== RNA-binding protein Musashi homolog 2 (MSI2) in Homo sapiens (entries 1 to 240 of 722) ==

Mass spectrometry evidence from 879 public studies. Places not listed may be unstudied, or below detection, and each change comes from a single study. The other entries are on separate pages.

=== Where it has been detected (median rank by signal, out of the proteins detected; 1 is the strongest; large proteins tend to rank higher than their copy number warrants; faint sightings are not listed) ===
Merkel cell carcinoma xenograft tumor (Homo sapiens with Mus musculus)  #430 of 11000 (1 study)
D283 Med cells  #690 of 9600 (1 study)
IMR-32 cells  #490 of 3200 (1 study)
brain organoids (Homo sapiens with Oropouche virus)  #640 of 5200 (1 study)
retina  #600 of 4100 (2 studies, 500 to 700)
LGG275 astrocytoma cells  #760 of 5300 (1 study)
retinal pigment epithelium  #990 of 7100 (1 study)
mobilized peripheral blood CD34+ cells  #1100 of 8300 (1 study)
iPSC-derived midbrain progenitor cells  #980 of 6700 (1 study)
NB1 cells  #1100 of 8300 (2 studies, 660 to 1500)
NCI-H660 cells  #1200 of 9500 (1 study)
BeWo b30 cells  #810 of 4000 (1 study)
SK-N-BE(2)-C cells  #880 of 4700 (1 study)
AMO-1 cells  #950 of 5300 (1 study)
SH-SY5Y cells  #1100 of 7100 (16 studies, middle half 940 to 1600)
LP-1 cells  #1200 of 8100 (1 study)
OPM-2 cells  #1200 of 8100 (1 study)
MEL202 R625G-DEG cells  #1200 of 7900 (1 study)
HFFF-TERT fibroblasts (Homo sapiens with human cytomegalovirus)  #1100 of 5800 (1 study)
differentiated neural progenitor cells  #1100 of 5900 (1 study)
neural progenitor cells  #1200 of 7300 (3 studies, 1200 to 1700)
MAST109 cells  #1400 of 8700 (1 study)
glioma stem cells  #1300 of 7000 (3 studies, 390 to 2000)
cervical squamous cell carcinoma cells  #1200 of 6300 (1 study)
BT-20 cells  #1200 of 6000 (2 studies, 1100 to 1300)
KM12C cells  #1300 of 6800 (1 study)
NALM-6 cells  #1400 of 8100 (1 study)
HEK293 Flp-In cells  #1500 of 8400 (1 study)
granulosa cells  #1000 of 4000 (4 studies, 930 to 1400)
RS4;11 cells  #1200 of 5800 (1 study)
Mast97 cells  #1500 of 8700 (1 study)
SK-MEL-28 cells  #1700 of 11000 (1 study)
Hs 578T cells  #1200 of 5500 (1 study)
SW1463 cells  #1500 of 8600 (1 study)
A549-hACE2 cells  #1400 of 6700 (1 study)
A549-hACE2 cells (Homo sapiens with Severe acute respiratory syndrome coronavirus 2)  #1400 of 6700 (1 study)
cerebral organoids  #1300 of 5700 (8 studies, middle half 1200 to 1800)
patient-derived glioblastoma cells  #1100 of 4100 (1 study)
iPSC-derived dopaminergic neurons  #1600 of 8800 (1 study)
LS1034 cells  #1500 of 7900 (1 study)
MM.1S cells  #1300 of 5400 (7 studies, 590 to 3300)
LUHMES cells  #1200 of 4700 (2 studies)
HPAC cells  #1400 of 6100 (1 study)
neural stem cells  #1600 of 8400 (2 studies, 1100 to 2200)
SW620 cells  #1500 of 6700 (4 studies, 1300 to 1700)
OCI-Ly1 cells  #1600 of 7900 (1 study)
proximal tubular epithelial cells  #1400 of 6400 (1 study)
WM239A cells  #1500 of 7200 (1 study)
hCMEC/D3 cells  #1300 of 5500 (2 studies, 1000 to 1700)
ALL-SIL cells  #1000 of 3300 (1 study)
MD55A3 cells  #1600 of 7700 (1 study)
ovary  #1100 of 3600 (2 studies, 830 to 1400)
T2 cells  #1300 of 4700 (1 study)
adrenal medulla  #920 of 2400 (1 study)
SU-DIPGXIII cells  #960 of 2600 (1 study)
iPSC-derived midbrain dopaminergic neurons  #1600 of 6800 (2 studies, 1400 to 1800)
colorectal cancer organoids  #1500 of 6200 (3 studies, 1000 to 2200)
neurons  #1500 of 5800 (1 study)
KM12SM cells  #1600 of 6700 (1 study)
TIG-3 cells  #1600 of 6700 (1 study)
craniopharyngioma  #1200 of 3600 (1 study)
Jurkat cells  #1500 of 5900 (18 studies, middle half 1200 to 2100)
NBL-S cells  #1200 of 3900 (1 study)
LS180 cells  #2000 of 11000 (1 study)
double-positive cells  #1500 of 5800 (1 study)
SW480 cells  #1600 of 6700 (8 studies, middle half 1200 to 1800)
cartilage chondrocytes  #1100 of 3100 (1 study)
leukemic stem/progenitor cells  #1800 of 7800 (1 study)
lymph node  #900 of 2000 (1 study)
SK-N-BE(2) cells  #1500 of 5600 (1 study)
KCNR cells  #1900 of 8700 (1 study)
glioblastoma primary cells  #1100 of 3200 (1 study)
ARPE-19 cells  #1800 of 8300 (1 study)
interventricular septum  #1500 of 5400 (1 study)
TT cells  #1800 of 8100 (1 study)
ABC-1 cells  #1200 of 3300 (1 study)
HepG2 cells  #1600 of 6000 (20 studies, middle half 1500 to 2100)
HEK293T cells (Homo sapiens with Severe acute respiratory syndrome coronavirus 2)  #1500 of 5200 (1 study)
KG-1a cells  #1600 of 6000 (1 study)
diffuse intrinsic pontine glioma cells  #1000 of 2600 (1 study)
BT-474 cells  #1600 of 5800 (4 studies, 840 to 2500)
Flp-In 293 cells  #1800 of 7700 (1 study)
right atrial appendage  #1300 of 3900 (1 study)
U251 cells  #1500 of 5400 (3 studies, 1400 to 3200)
ventricular zone  #1100 of 2600 (1 study)
HSB-2 cells  #1200 of 3300 (1 study)
LM2 cells  #1800 of 7400 (1 study)
UPMM3 cells  #1200 of 3200 (1 study)
Purkinje cells  #1200 of 3400 (1 study)
OVCAR-8 cells  #1700 of 6300 (2 studies, 1600 to 1800)
MCF-7 cells  #1500 of 4600 (28 studies, middle half 960 to 2300)
iPSC-derived neural cells  #2000 of 8300 (1 study)
neuroblastoma cells  #1300 of 3800 (1 study)
medulloblastoma  #1900 of 7700 (2 studies, 1300 to 2500)
kidney organoids  #1300 of 3800 (2 studies, 940 to 1800)
T-REx-293 cells  #1800 of 7100 (2 studies, 1700 to 1900)
HMy2.C1R cells  #1900 of 7700 (1 study)
left atrium  #1600 of 5300 (1 study)
MCF7-TR cells  #1200 of 3100 (1 study)
MelJuSo cells  #1800 of 6700 (1 study)
SK-N-BE(2) cells (Homo sapiens with Human alphaherpesvirus 3)  #1700 of 5600 (1 study)
iPSC-derived neurons  #1800 of 6800 (6 studies, 1500 to 2500)
A549 cells (Homo sapiens with Simian adenovirus Y25 with Severe acute respiratory syndrome coronavirus 2)  #1800 of 6400 (1 study)
neuroepithelial stem cells  #1300 of 3200 (1 study)
myocardium  #1700 of 6000 (1 study)
pheochromocytoma cells  #1400 of 3600 (1 study)
T47D cells  #1500 of 4300 (6 studies, 1100 to 2100)
HCT-15 cells  #1800 of 5900 (2 studies, 1400 to 2100)
myotubes  #1600 of 4800 (1 study)
Huh7 cells  #2000 of 7400 (9 studies, middle half 1600 to 2800)
high-grade glioma  #1400 of 3500 (2 studies, 960 to 1800)
bone marrow plasma cells  #1500 of 3900 (1 study)
NCI-H929 cells  #2200 of 8500 (1 study)
T-ALL cells  #2000 of 7500 (1 study)
SUP-T1 cells  #1200 of 2700 (2 studies, 680 to 1800)
LNCaP cells  #1900 of 6100 (6 studies, 1500 to 2800)
NLF cells  #1400 of 3600 (1 study)
HT-29 cells  #2000 of 7100 (6 studies, 690 to 3100)
VCaP cells  #1900 of 6300 (2 studies, 1700 to 2100)
1321N1 cells  #2500 of 11000 (1 study)
BE(2)-C cells  #1800 of 5400 (2 studies, 1700 to 1900)
PEER cells  #1400 of 3400 (1 study)
MOLT-4 cells  #1800 of 5600 (2 studies, 1000 to 2600)
mammary epithelial and breast cancer cell lines  #1600 of 4300 (1 study)
enteroids  #1900 of 6300 (1 study)
cultured breast cell line  #2000 of 6900 (1 study)
H1299 cells  #1900 of 5900 (2 studies)
thyroid gland  #1600 of 4100 (2 studies, 1500 to 1600)
articular chondrocytes  #2100 of 7200 (1 study)
OMM2.5 cells  #1400 of 3400 (1 study)
iPSC-derived neuronal cells  #2100 of 7600 (1 study)
PC-3 cells  #2000 of 6600 (8 studies, middle half 1600 to 2300)
KARPAS-45 cells  #1400 of 3400 (1 study)
HepAD38 cells  #1600 of 4400 (1 study)
neural stem cell spheroids  #1300 of 2600 (1 study)
induced neurons  #1900 of 5900 (5 studies, 1200 to 3500)
KMS-34 cells  #1700 of 4700 (1 study)
SK-N-SH cells  #1400 of 3300 (1 study)
heart left ventricle  #1800 of 5500 (3 studies, 1300 to 2800)
iPSC-derived cardiomyocytes  #2000 of 6200 (5 studies, 660 to 2700)
iPSC-derived myoblasts  #1900 of 5700 (1 study)
colorectal tumor  #1900 of 6100 (3 studies, 1400 to 2800)
pancreatic islets  #1800 of 5200 (2 studies)
VL-17A cells  #1900 of 6100 (1 study)
MOLM-13 cells  #1900 of 5800 (3 studies, 400 to 3900)
JeKo-1 cells  #1900 of 5500 (1 study)
brain  #1800 of 5100 (3 studies, 1600 to 2200)
HEK293 cells  #2000 of 6500 (40 studies, middle half 1700 to 2800)
teratoma  #1500 of 3400 (1 study)
451Lu cells  #1600 of 4000 (1 study)
HCT116 cells  #1800 of 5400 (30 studies, middle half 1600 to 2000)
olfactory bulb  #1300 of 2700 (1 study)
UPMM2 cells  #1400 of 3000 (1 study)
right atrium  #1800 of 5200 (2 studies, 1500 to 2200)
Flp-In T-REx 293 cells  #2300 of 8300 (1 study)
Ewing sarcoma xenograft tumors (Homo sapiens with Mus musculus)  #1900 of 5600 (1 study)
DLD-1 cells  #1700 of 4600 (7 studies, 1100 to 2300)
SK-N-SH cells (Homo sapiens with Japanese encephalitis virus)  #1400 of 3200 (1 study)
SK-N-SH cells (Homo sapiens with Severe acute respiratory syndrome coronavirus 2)  #1700 of 4600 (1 study)
hESC-derived organoids  #2100 of 7200 (1 study)
iPSC-derived cortical neurons  #1900 of 5500 (2 studies, 1100 to 2700)
iPSC-derived endothelial cells  #2100 of 6700 (1 study)
pancreatic β-like cell spheroids  #1200 of 2400 (1 study)
prostate  #1800 of 4700 (2 studies, 1700 to 1800)
WM-266-4 cells  #1300 of 2500 (1 study)
RD cells  #2300 of 7700 (2 studies, 1100 to 3400)
Ewing sarcoma cells  #2200 of 7300 (1 study)
colon cancer cells  #2000 of 6100 (1 study)
gastric cancer cell lines  #2200 of 7500 (1 study)
PC-3 and PC-3M cells  #1300 of 2600 (1 study)
EBC-1 cells  #2200 of 7100 (1 study)
type 1 skeletal muscle fibers  #1100 of 1900 (1 study)
RERF-LC-KJ cells  #1500 of 3300 (1 study)
bile duct  #1800 of 4600 (1 study)
iPSC-derived cardiac cells  #2200 of 6800 (1 study)
SK-N-SH cells (Homo sapiens with West Nile virus)  #1500 of 3200 (1 study)
glioblastoma tumor  #1500 of 3100 (1 study)
cultured cancer cells  #2400 of 8300 (1 study)
pluripotent stem cell-derived neurons  #1700 of 4100 (1 study)
adrenal gland  #2100 of 6300 (3 studies, 1200 to 3900)
melanoma tumor  #1400 of 2700 (1 study)
glioblastoma cells  #2100 of 6400 (5 studies, 790 to 2700)
iPSC-derived astrocytes  #2200 of 6800 (4 studies, 1400 to 2400)
COR-L24 cells  #2500 of 8500 (1 study)
jejunal enteroids  #2200 of 6700 (1 study)
HCC1937 cells  #1700 of 4100 (1 study)
thyroid  #1200 of 1900 (1 study)
JJN-3 cells  #2500 of 8400 (1 study)
skeletal muscle  #1500 of 3100 (6 studies, 1000 to 1700)
Ramos cells  #1800 of 4300 (4 studies, 1300 to 2000)
SK-MEL-239 cells  #1900 of 4700 (1 study)
P12-ICHIKAWA cells  #1600 of 3300 (1 study)
C3A cells  #1600 of 3400 (1 study)
MRC-5 cells  #2100 of 5900 (1 study)
RPMI-8226 cells  #2200 of 6200 (2 studies, 1900 to 2400)
iris  #1400 of 2800 (1 study)
HEK293T cells  #2100 of 5700 (35 studies, middle half 1700 to 2600)
HD-MB03 cells  #1800 of 4300 (2 studies, 1400 to 2300)
colon organoids  #1600 of 3300 (3 studies, 1200 to 1900)
22Rv1 cells  #2100 of 5600 (6 studies, 1200 to 3600)
medulloblastoma tumor  #2500 of 8300 (1 study)
HAP1 cells  #2300 of 7100 (9 studies, middle half 2100 to 2700)
cardiac organoids  #2000 of 5200 (2 studies, 1200 to 2800)
K562 cells  #2200 of 6100 (21 studies, middle half 1900 to 3000)
naive T cells  #2100 of 5400 (1 study)
LNCaP AI cells  #2300 of 6700 (1 study)
1411H cells  #1300 of 2100 (1 study)
CD8+ CAR-T cells  #2200 of 6400 (1 study)
K029A cells  #2300 of 6600 (1 study)
CD34+ hematopoietic stem/progenitor cells  #2400 of 7000 (1 study)
heart  #1700 of 3600 (2 studies, 1400 to 2000)
KM12 cells  #2100 of 5500 (2 studies, 1300 to 2900)
A549-ACE2 cells (Homo sapiens with Severe acute respiratory syndrome coronavirus 2)  #2200 of 5700 (3 studies, 1200 to 2200)
PNT1A cells  #2100 of 5300 (1 study)
MDA-MB-415 cells  #1800 of 4000 (1 study)
Caco-2 cells (Homo sapiens with Severe acute respiratory syndrome coronavirus 2)  #2000 of 5100 (4 studies, 1300 to 2600)
A549-ACE2 cells  #2200 of 5700 (3 studies, 1200 to 2500)
chronic lymphocytic leukemia cells  #1800 of 3800 (3 studies, 1100 to 2100)
CD34+ bone marrow cells  #1900 of 4100 (1 study)
thymus  #1600 of 3100 (1 study)
NUGC cells  #1400 of 2200 (1 study)
OVCAR-3 cells  #2700 of 8700 (2 studies, 1900 to 3500)
pancreas  #2300 of 6300 (2 studies, 1300 to 3300)
pancreatic duct-like organoids  #2100 of 5200 (2 studies, 2000 to 2200)
transplanted colon organoids  #2000 of 4700 (1 study)
LS174T cells  #2000 of 4700 (2 studies, 1700 to 2300)
AML blasts  #2200 of 5800 (2 studies, 1000 to 3400)
HPB-ALL cells  #1700 of 3200 (1 study)
MRC-5 cells (Homo sapiens with Simian adenovirus Y25 with Severe acute respiratory syndrome coronavirus 2)  #2300 of 5900 (1 study)
iPS cells  #1800 of 3800 (4 studies, 1300 to 2600)
liver metastasis  #2500 of 7000 (1 study)
KG-1 cells  #2300 of 6000 (1 study)
synovial membrane  #2500 of 7000 (1 study)
RMG-1 cells  #1500 of 2500 (1 study)
WaGa cells (Homo sapiens with Merkel cell polyomavirus)  #1900 of 4200 (1 study)
kidney tubulointerstitium  #2500 of 6800 (1 study)
293T cells (Homo sapiens with Severe acute respiratory syndrome coronavirus 2)  #2600 of 7600 (1 study)
MCF10A cells  #2500 of 6800 (6 studies, 1700 to 3800)
SeAx cells  #1800 of 3500 (1 study)
A549 cells (Homo sapiens with Influenza A virus)  #2500 of 7100 (4 studies, 1500 to 3400)